BP2873 – Exported protein in Bordetella pertussis

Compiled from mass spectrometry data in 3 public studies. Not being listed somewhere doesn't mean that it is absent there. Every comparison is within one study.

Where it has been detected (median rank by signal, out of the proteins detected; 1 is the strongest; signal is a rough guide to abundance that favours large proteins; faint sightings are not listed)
  cultured cells  no. 1200 of 2300 (1 study)

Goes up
  hfq deletion vs wild type, both in iron-depleted medium, in Bordetella pertussis Tohama I cultured in Steiner-Scholte medium: quantified only in hfq mutant iron-depleted (n=4)
  iron-depleted vs iron-replete medium, hfq mutant, in Bordetella pertussis Tohama I cultured in Steiner-Scholte medium: quantified only in hfq mutant iron-depleted (n=4)
  JN1 rplN 5'-UTR mutant vs wild type, in Bordetella pertussis Tohama I bacterial cells grown in Stainer-Scholte medium: 2.8-fold (n=3)
  JN1 rplN 5'-UTR mutant vs wild type, in TCA-precipitated culture supernatant of Bordetella pertussis Tohama I grown in Stainer-Scholte medium: 3.1-fold (n=3)